## paf1, RNA polymerase II-associated factor 1 homolog in Danio rerio [Q4U0S5]

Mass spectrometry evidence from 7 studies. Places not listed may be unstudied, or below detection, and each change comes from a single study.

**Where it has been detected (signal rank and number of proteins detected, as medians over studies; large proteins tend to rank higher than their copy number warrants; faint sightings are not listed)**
  retina — rank 610 of 1300 (1 study)
  embryo — rank 2200 of 5700 (2 studies, 1200 to 3300)
  PAC2 cells — rank 2700 of 6400 (1 study)
  larva — rank 2700 of 6000 (1 study)
  liver — rank 3100 of 5200 (1 study)
  larval trunk — rank 3900 of 6800 (1 study)